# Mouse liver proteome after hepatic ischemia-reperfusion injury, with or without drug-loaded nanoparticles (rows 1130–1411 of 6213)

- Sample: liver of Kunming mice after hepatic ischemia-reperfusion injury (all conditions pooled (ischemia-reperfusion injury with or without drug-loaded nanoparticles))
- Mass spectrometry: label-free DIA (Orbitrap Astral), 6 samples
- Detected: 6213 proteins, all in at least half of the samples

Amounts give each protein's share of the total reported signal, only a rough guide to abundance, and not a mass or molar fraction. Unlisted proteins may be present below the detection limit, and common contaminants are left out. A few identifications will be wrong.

| Symbol | Protein | Abundance (%) |
| --- | --- | --- |
| Rbbp9 | Serine hydrolase RBBP9 | 0.015 |
| Anxa4 | Annexin A4 | 0.015 |
| Pdlim1 | PDZ and LIM domain protein 1 | 0.015 |
| Fabp4 | Fatty acid-binding protein, adipocyte | 0.015 |
| Ptbp1 | Polypyrimidine tract-binding protein 1 | 0.015 |
| Atic | Bifunctional purine biosynthesis protein ATIC | 0.015 |
| Gck | Hexokinase-4 | 0.015 |
| Abcb10 | ATP-binding cassette sub-family B member 10, mitochondrial | 0.015 |
| Ap2s1 | AP-2 complex subunit sigma | 0.015 |
| Endog | Endonuclease G, mitochondrial | 0.015 |
| Capza1 | F-actin-capping protein subunit alpha-1 | 0.015 |
| Ptgr2 | Prostaglandin reductase 2 | 0.015 |
| Eif3d | Eukaryotic translation initiation factor 3 subunit D | 0.015 |
| Tomm5 | Mitochondrial import receptor subunit TOM5 homolog | 0.015 |
| Slc31a1 | High affinity copper uptake protein 1 | 0.015 |
| Dnm1l | Dynamin-1-like protein | 0.015 |
| Aox2 | Aldehyde oxidase 2 | 0.015 |
| Fus | RNA-binding protein FUS | 0.015 |
| Cryzl2 | Quinone oxidoreductase-like protein 2 | 0.014 |
| Ctnnd1 | Catenin delta-1 | 0.014 |
| Gne | Bifunctional UDP-N-acetylglucosamine 2-epimerase/N-acetylmannosamine kinase | 0.014 |
| Man2a1 | Alpha-mannosidase 2 | 0.014 |
| Slit2 | Slit homolog 2 protein | 0.014 |
| Cyp4v2 | Cytochrome P450 4V2 | 0.014 |
| Bbox1 | Gamma-butyrobetaine dioxygenase | 0.014 |
| F2 | Prothrombin | 0.014 |
| Macrod1 | ADP-ribose glycohydrolase MACROD1 | 0.014 |
| Faah | Fatty-acid amide hydrolase 1 | 0.014 |
| Skp1 | S-phase kinase-associated protein 1 | 0.014 |
| Ubqln1 | Ubiquilin-1 | 0.014 |
| Ywhaq | 14-3-3 protein theta | 0.014 |
| Aldh16a1 | Aldehyde dehydrogenase family 16 member A1 | 0.014 |
| Ap1b1 | AP-1 complex subunit beta-1 | 0.014 |
| Umps | Uridine 5'-monophosphate synthase | 0.014 |
| Serpinc1 | Antithrombin-III | 0.014 |
| Nono | Non-POU domain-containing octamer-binding protein | 0.014 |
| Cox7a2l | Cytochrome c oxidase subunit 7A2-like, mitochondrial | 0.014 |
| Cars1 | Cysteine--tRNA ligase, cytoplasmic | 0.014 |
| Asah1 | Acid ceramidase | 0.014 |
| Cmah | Cytidine monophosphate-N-acetylneuraminic acid hydroxylase | 0.014 |
| Bpgm | Bisphosphoglycerate mutase | 0.014 |
| Fggy | FGGY carbohydrate kinase domain-containing protein | 0.014 |
| Naxd | ATP-dependent (S)-NAD(P)H-hydrate dehydratase | 0.014 |
| Rtn4 | Reticulon-4 | 0.014 |
| Gstm5 | Glutathione S-transferase Mu 5 | 0.014 |
| Usp24 | Ubiquitin carboxyl-terminal hydrolase 24 | 0.014 |
| FAM120A | Constitutive coactivator of PPAR-gamma-like protein 1 | 0.014 |
| Cisd3 | CDGSH iron-sulfur domain-containing protein 3, mitochondrial | 0.014 |
| Nsdhl | Sterol-4-alpha-carboxylate 3-dehydrogenase, decarboxylating | 0.014 |
| Strap | Serine-threonine kinase receptor-associated protein | 0.014 |
| Rdh16 | Retinol dehydrogenase 16 | 0.014 |
| Azgp1 | Zinc-alpha-2-glycoprotein | 0.014 |
| Ccdc47 | PAT complex subunit CCDC47 | 0.014 |
| Mavs | Mitochondrial antiviral-signaling protein | 0.014 |
| Tmed5 | Transmembrane emp24 domain-containing protein 5 | 0.014 |
| Atad1 | Outer mitochondrial transmembrane helix translocase | 0.014 |
| Gda | Guanine deaminase | 0.014 |
| Acot13 | Acyl-coenzyme A thioesterase 13 | 0.014 |
| Acot12 | Acetyl-coenzyme A thioesterase | 0.014 |
| Derl2 | Derlin-2 | 0.014 |
| Ndufb9 | NADH dehydrogenase [ubiquinone] 1 beta subcomplex subunit 9 | 0.014 |
| Cmas | N-acylneuraminate cytidylyltransferase | 0.014 |
| Nudc | Nuclear migration protein nudC | 0.014 |
| Tango2 | Transport and Golgi organization 2 homolog | 0.014 |
| Eif4h | Eukaryotic translation initiation factor 4H | 0.014 |
| Gdi1 | Rab GDP dissociation inhibitor alpha | 0.014 |
| Timm8a1 | Mitochondrial import inner membrane translocase subunit Tim8 A | 0.014 |
| Rab6a | Ras-related protein Rab-6A | 0.014 |
| Rpl22l1 | Ribosomal protein eL22-like 1 | 0.014 |
| Elob | Elongin-B | 0.014 |
| Ppp2ca | Serine/threonine-protein phosphatase 2A catalytic subunit alpha isoform | 0.014 |
| Gstm4 | Glutathione S-transferase Mu 4 | 0.014 |
| Fermt2 | Fermitin family homolog 2 | 0.014 |
| Tm9sf4 | Transmembrane 9 superfamily member 4 | 0.014 |
| Ido2 | Indoleamine 2,3-dioxygenase 2 | 0.014 |
| Lta4h | Leukotriene A-4 hydrolase | 0.014 |
| Scrn2 | Secernin-2 | 0.014 |
| Idnk | Probable gluconokinase | 0.014 |
| Elovl5 | Very long chain fatty acid elongase 5 | 0.014 |
| Hacd3 | Very-long-chain (3R)-3-hydroxyacyl-CoA dehydratase 3 | 0.014 |
| Inhca | Inhibitor of carbonic anhydrase | 0.014 |
| Coro1b | Coronin-1B | 0.014 |
| Rmdn3 | Regulator of microtubule dynamics protein 3 | 0.014 |
| Abce1 | ATP-binding cassette sub-family E member 1 | 0.014 |
| Rars1 | Arginine--tRNA ligase, cytoplasmic | 0.014 |
| Pitpnb | Phosphatidylinositol transfer protein beta isoform | 0.014 |
| Eif3c | Eukaryotic translation initiation factor 3 subunit C | 0.014 |
| Mecr | Enoyl-[acyl-carrier-protein] reductase, mitochondrial | 0.014 |
| Slc29a1 | Equilibrative nucleoside transporter 1 | 0.013 |
| Iars2 | Isoleucine--tRNA ligase, mitochondrial | 0.013 |
| Pygm | Glycogen phosphorylase, muscle form | 0.013 |
| Gmppb | Mannose-1-phosphate guanylyltransferase catalytic subunit beta | 0.013 |
| Cand1 | Cullin-associated NEDD8-dissociated protein 1 | 0.013 |
| Pdlim5 | PDZ and LIM domain protein 5 | 0.013 |
| Fdxr | NADPH:adrenodoxin oxidoreductase, mitochondrial | 0.013 |
| Aimp1 | Aminoacyl tRNA synthase complex-interacting multifunctional protein 1 | 0.013 |
| Cyp3a25 | Cytochrome P450 3A25 | 0.013 |
| Magoh/Magohb | Protein mago nashi homolog | 0.013 |
| Tmed2 | Transmembrane emp24 domain-containing protein 2 | 0.013 |
| Sult2a8 | Sulfotransferase 2A8 | 0.013 |
| Slc6a12 | Sodium- and chloride-dependent betaine transporter | 0.013 |
| Dnpep | Aspartyl aminopeptidase | 0.013 |
| Pitpna | Phosphatidylinositol transfer protein alpha isoform | 0.013 |
| Alg5 | Dolichyl-phosphate beta-glucosyltransferase | 0.013 |
| Tm9sf2 | Transmembrane 9 superfamily member 2 | 0.013 |
| Ctsl | Procathepsin L | 0.013 |
| Matr3 | Matrin-3 | 0.013 |
| Ppp1ca | Serine/threonine-protein phosphatase PP1-alpha catalytic subunit | 0.013 |
| Cdc37 | Hsp90 co-chaperone Cdc37 | 0.013 |
| Sult1b1 | Sulfotransferase 1B1 | 0.013 |
| Socs6 | Suppressor of cytokine signaling 6 | 0.013 |
| Ginm1 | Glycoprotein integral membrane protein 1 | 0.013 |
| Hprt1 | Hypoxanthine-guanine phosphoribosyltransferase | 0.013 |
| Hint2 | Adenosine 5'-monophosphoramidase HINT2 | 0.013 |
| Sec62 | Translocation protein SEC62 | 0.013 |
| Hexb | Beta-hexosaminidase subunit beta | 0.013 |
| Tmed4 | Transmembrane emp24 domain-containing protein 4 | 0.013 |
| Hnrnpul2 | Heterogeneous nuclear ribonucleoprotein U-like protein 2 | 0.013 |
| Ndufa3 | NADH dehydrogenase [ubiquinone] 1 alpha subcomplex subunit 3 | 0.013 |
| Capn2 | Calpain-2 catalytic subunit | 0.013 |
| Sacm1l | Phosphatidylinositol-3-phosphatase SAC1 | 0.013 |
| Oxa1l | Mitochondrial inner membrane protein OXA1L | 0.013 |
| Atl2 | Atlastin-2 | 0.013 |
| H2-K1 | H-2 class I histocompatibility antigen, K-W28 alpha chain | 0.013 |
| Idi1 | Isopentenyl-diphosphate Delta-isomerase 1 | 0.013 |
| Cnrip1 | CB1 cannabinoid receptor-interacting protein 1 | 0.013 |
| Ube2k | Ubiquitin-conjugating enzyme E2 K | 0.013 |
| Ide | Insulin-degrading enzyme | 0.013 |
| Alcam | CD166 antigen | 0.013 |
| C1qbp | Complement component 1 Q subcomponent-binding protein, mitochondrial | 0.013 |
| Mia3 | Transport and Golgi organization protein 1 homolog | 0.013 |
| Gstm6 | Glutathione S-transferase Mu 6 | 0.013 |
| Atp11c | Phospholipid-transporting ATPase 11C | 0.013 |
| Mlec | Malectin | 0.013 |
| Lss | Lanosterol synthase | 0.013 |
| Pcbp2 | Poly(rC)-binding protein 2 | 0.013 |
| Lars1 | Leucine--tRNA ligase, cytoplasmic | 0.013 |
| Aprt | Adenine phosphoribosyltransferase | 0.013 |
| Anxa2 | Annexin A2 | 0.013 |
| Gpd1l | Glycerol-3-phosphate dehydrogenase 1-like protein | 0.013 |
| Acad9 | Complex I assembly factor ACAD9, mitochondrial | 0.013 |
| Ctnna1 | Catenin alpha-1 | 0.013 |
| Lmnb1 | Lamin-B1 | 0.013 |
| Set | Protein SET | 0.013 |
| Ssb | Lupus La protein homolog | 0.013 |
| Ppid | Peptidyl-prolyl cis-trans isomerase D | 0.013 |
| Auh | Methylglutaconyl-CoA hydratase, mitochondrial | 0.013 |
| Kif21a | Kinesin-like protein KIF21A | 0.013 |
| Apoh | Beta-2-glycoprotein 1 | 0.013 |
| Hars1 | Histidine--tRNA ligase, cytoplasmic | 0.013 |
| Snu13 | NHP2-like protein 1 | 0.013 |
| Rab5a | Ras-related protein Rab-5A | 0.013 |
| Man1a1 | Mannosyl-oligosaccharide 1,2-alpha-mannosidase IA | 0.013 |
| Copz1 | Coatomer subunit zeta-1 | 0.013 |
| Erap1 | Endoplasmic reticulum aminopeptidase 1 | 0.013 |
| Galm | Galactose mutarotase | 0.013 |
| Samhd1 | Deoxynucleoside triphosphate triphosphohydrolase SAMHD1 | 0.013 |
| Gchfr | GTP cyclohydrolase 1 feedback regulatory protein | 0.013 |
| Nt5c | 5'(3')-deoxyribonucleotidase, cytosolic type | 0.013 |
| Iyd | Iodotyrosine deiodinase 1 | 0.013 |
| L2hgdh | L-2-hydroxyglutarate dehydrogenase, mitochondrial | 0.013 |
| Derl1 | Derlin-1 | 0.013 |
| Rab1b | Ras-related protein Rab-1B | 0.012 |
| U2af2 | Splicing factor U2AF 65 kDa subunit | 0.012 |
| Tor1aip2 | Torsin-1A-interacting protein 2 | 0.012 |
| Slc25a10 | Mitochondrial dicarboxylate carrier | 0.012 |
| Ndufb7 | NADH dehydrogenase [ubiquinone] 1 beta subcomplex subunit 7 | 0.012 |
| Slc4a1 | Band 3 anion transport protein | 0.012 |
| Soat2 | Sterol O-acyltransferase 2 | 0.012 |
| Ptbp3 | Polypyrimidine tract-binding protein 3 | 0.012 |
| Timm44 | Mitochondrial import inner membrane translocase subunit TIM44 | 0.012 |
| Etf1 | Eukaryotic peptide chain release factor subunit 1 | 0.012 |
| Psmb5 | Proteasome subunit beta type-5 | 0.012 |
| Alyref | THO complex subunit 4 | 0.012 |
| Srpra | Signal recognition particle receptor subunit alpha | 0.012 |
| Dnttip2 | Deoxynucleotidyltransferase terminal-interacting protein 2 | 0.012 |
| Abhd11 | sn-1-specific diacylglycerol lipase ABHD11 | 0.012 |
| Tmem30a | Cell cycle control protein 50A | 0.012 |
| Ddx21 | Nucleolar RNA helicase 2 | 0.012 |
| Caprin1 | Caprin-1 | 0.012 |
| Asgr2 | Asialoglycoprotein receptor 2 | 0.012 |
| Mtnd5 | NADH-ubiquinone oxidoreductase chain 5 | 0.012 |
| Pura | Transcriptional activator protein Pur-alpha | 0.012 |
| Fads6 | Fatty acid desaturase 6 | 0.012 |
| Ddx39a | ATP-dependent RNA helicase DDX39A | 0.012 |
| Fbxo30 | F-box only protein 30 | 0.012 |
| Pmpca | Mitochondrial-processing peptidase subunit alpha | 0.012 |
| Qki | KH domain-containing RNA-binding protein QKI | 0.012 |
| Srsf7 | Serine/arginine-rich splicing factor 7 | 0.012 |
| Mesd | LRP chaperone MESD | 0.012 |
| Lgals1 | Galectin-1 | 0.012 |
| Pgghg | Protein-glucosylgalactosylhydroxylysine glucosidase | 0.012 |
| Iars1 | Isoleucine--tRNA ligase, cytoplasmic | 0.012 |
| Srsf2 | Serine/arginine-rich splicing factor 2 | 0.012 |
| Ldah | Lipid droplet-associated hydrolase | 0.012 |
| Abcb11 | Bile salt export pump | 0.012 |
| Pm20d1 | N-fatty-acyl-amino acid synthase/hydrolase PM20D1 | 0.012 |
| Atl3 | Atlastin-3 | 0.012 |
| Yars1 | Tyrosine--tRNA ligase, cytoplasmic | 0.012 |
| Dap | Death-associated protein 1 | 0.012 |
| Sgpl1 | Sphingosine-1-phosphate lyase 1 | 0.012 |
| Hkdc1 | Hexokinase HKDC1 | 0.012 |
| Arl1 | ADP-ribosylation factor-like protein 1 | 0.012 |
| Eif4a3 | Eukaryotic initiation factor 4A-III | 0.012 |
| Isoc1 | Isochorismatase domain-containing protein 1 | 0.012 |
| B2m | Beta-2-microglobulin | 0.012 |
| G3bp1 | Ras GTPase-activating protein-binding protein 1 | 0.012 |
| Eif2b4 | Translation initiation factor eIF2B subunit delta | 0.012 |
| U2af1 | Splicing factor U2AF 35 kDa subunit | 0.012 |
| Farsb | Phenylalanine--tRNA ligase beta subunit | 0.012 |
| Gm2a | Ganglioside GM2 activator | 0.012 |
| Coq7 | NADPH-dependent 3-demethoxyubiquinone 3-hydroxylase, mitochondrial | 0.012 |
| Tdo2 | Tryptophan 2,3-dioxygenase | 0.012 |
| Lmnb2 | Lamin-B2 | 0.012 |
| Hsd17b11 | Estradiol 17-beta-dehydrogenase 11 | 0.012 |
| Sec11a | Signal peptidase complex catalytic subunit SEC11A | 0.012 |
| Fkbp3 | Peptidyl-prolyl cis-trans isomerase FKBP3 | 0.012 |
| Ppm1a | Protein phosphatase 1A | 0.012 |
| Ddi2 | Protein DDI1 homolog 2 | 0.012 |
| Usp5 | Ubiquitin carboxyl-terminal hydrolase 5 | 0.012 |
| Dhx9 | ATP-dependent RNA helicase A | 0.012 |
| Tmem214 | Transmembrane protein 214 | 0.012 |
| Pdxk | Pyridoxal kinase | 0.012 |
| Erp29 | Endoplasmic reticulum resident protein 29 | 0.012 |
| Tmtc3 | Protein O-mannosyl-transferase TMTC3 | 0.012 |
| Pkm | Pyruvate kinase PKM | 0.012 |
| Mgll | Monoglyceride lipase | 0.012 |
| Ccdc22 | Coiled-coil domain-containing protein 22 | 0.012 |
| Ddx1 | ATP-dependent RNA helicase DDX1 | 0.012 |
| Cyp2d9 | Cytochrome P450 2D9 | 0.012 |
| Cope | Coatomer subunit epsilon | 0.012 |
| Cad | Multifunctional protein CAD | 0.012 |
| Nags | N-acetylglutamate synthase, mitochondrial | 0.012 |
| Fmo4 | Dimethylaniline monooxygenase [N-oxide-forming] 4 | 0.012 |
| Enpep | Glutamyl aminopeptidase | 0.012 |
| Sri | Sorcin | 0.012 |
| Fkbp5 | Peptidyl-prolyl cis-trans isomerase FKBP5 | 0.012 |
| Itih3 | Inter-alpha-trypsin inhibitor heavy chain H3 | 0.012 |
| Chchd2 | Coiled-coil-helix-coiled-coil-helix domain-containing protein 2 | 0.011 |
| Bnip1 | Vesicle transport protein SEC20 | 0.011 |
| Cpne3 | Copine-3 | 0.011 |
| Cotl1 | Coactosin-like protein | 0.011 |
| Sar1a | Small COPII coat GTPase SAR1A | 0.011 |
| Mtap | S-methyl-5'-thioadenosine phosphorylase | 0.011 |
| Cops7a | COP9 signalosome complex subunit 7a | 0.011 |
| Plec | Plectin | 0.011 |
| Eif4e | Eukaryotic translation initiation factor 4E | 0.011 |
| Scpep1 | Retinoid-inducible serine carboxypeptidase | 0.011 |
| Urad | 2-oxo-4-hydroxy-4-carboxy-5-ureidoimidazoline decarboxylase | 0.011 |
| Sf3b3 | Splicing factor 3B subunit 3 | 0.011 |
| Nqo1 | NAD(P)H dehydrogenase [quinone] 1 | 0.011 |
| Sec22b | Vesicle-trafficking protein SEC22b | 0.011 |
| Ctsh | Pro-cathepsin H | 0.011 |
| Arf6 | ADP-ribosylation factor 6 | 0.011 |
| Eif4g2 | Eukaryotic translation initiation factor 4 gamma 2 | 0.011 |
| Syncrip | Heterogeneous nuclear ribonucleoprotein Q | 0.011 |
| Impa1 | Inositol monophosphatase 1 | 0.011 |
| Acp6 | Lysophosphatidic acid phosphatase type 6 | 0.011 |
| Spcs3 | Signal peptidase complex subunit 3 | 0.011 |
| Abcc3 | ATP-binding cassette sub-family C member 3 | 0.011 |
| Lipa | Lysosomal acid lipase/cholesteryl ester hydrolase | 0.011 |
| Pex11a | Peroxisomal membrane protein 11A | 0.011 |
| Ndufa11 | NADH dehydrogenase [ubiquinone] 1 alpha subcomplex subunit 11 | 0.011 |
| Acadsb | Short/branched chain specific acyl-CoA dehydrogenase, mitochondrial | 0.011 |
| Pdhx | Pyruvate dehydrogenase protein X component, mitochondrial | 0.011 |
| Dglucy | D-glutamate cyclase, mitochondrial | 0.011 |
| Trim32 | E3 ubiquitin-protein ligase TRIM32 | 0.011 |
| Thnsl2 | Threonine synthase-like 2 | 0.011 |
| Ppm1h | Protein phosphatase 1H | 0.011 |
| Msmo1 | Methylsterol monooxygenase 1 | 0.011 |
| Creld2 | Protein disulfide isomerase Creld2 | 0.011 |
| Tex13c1 | Testis-expressed protein 13C-1 | 0.011 |
| Bzw1 | eIF5-mimic protein 2 | 0.011 |
| Ola1 | Obg-like ATPase 1 | 0.011 |
| Coro1a | Coronin-1A | 0.011 |
| Atp6v0c | V-type proton ATPase 16 kDa proteolipid subunit c | 0.011 |
| Sec63 | Translocation protein SEC63 homolog | 0.011 |
| Dync1h1 | Cytoplasmic dynein 1 heavy chain 1 | 0.011 |
| Synj2bp | Synaptojanin-2-binding protein | 0.011 |
| Cstb | Cystatin-B | 0.011 |
| Timm8b | Mitochondrial import inner membrane translocase subunit Tim8 B | 0.011 |
| Snx2 | Sorting nexin-2 | 0.011 |